**Retinol dehydrogenase 14 (RDH14) in Bos taurus**

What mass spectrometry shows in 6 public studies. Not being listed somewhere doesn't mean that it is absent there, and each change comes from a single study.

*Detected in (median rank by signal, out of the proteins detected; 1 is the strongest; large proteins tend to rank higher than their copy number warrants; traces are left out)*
- sperm — rank 1000 of 2000 (2 studies, 980 to 1100)
- soft palate epithelial cells (Bos taurus with Foot-and-mouth disease virus) — rank 1300 of 2400 (1 study)
- kidney — rank 2200 of 5200 (1 study)
- submandibular gland — rank 2100 of 3100 (1 study)

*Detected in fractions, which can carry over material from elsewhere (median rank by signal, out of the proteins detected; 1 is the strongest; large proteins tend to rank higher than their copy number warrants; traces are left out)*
- heart, mitochondria — rank 780 of 3500 (1 study)